## PF3D7_0827100, Translation initiation factor IF-2, putative in Plasmodium falciparum

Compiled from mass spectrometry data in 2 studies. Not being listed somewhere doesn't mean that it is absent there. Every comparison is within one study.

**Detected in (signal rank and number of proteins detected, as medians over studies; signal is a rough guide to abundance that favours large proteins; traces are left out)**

• gametocytes  rank 3000 of 4700 (1 study)
• asexual blood stage (Plasmodium falciparum with Homo sapiens)  rank 3700 of 5900 (1 study)

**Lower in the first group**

• GD1 knockout vs wild type, day 5, in Plasmodium falciparum gametocytes in cultured human red blood cells: 2x (n=5)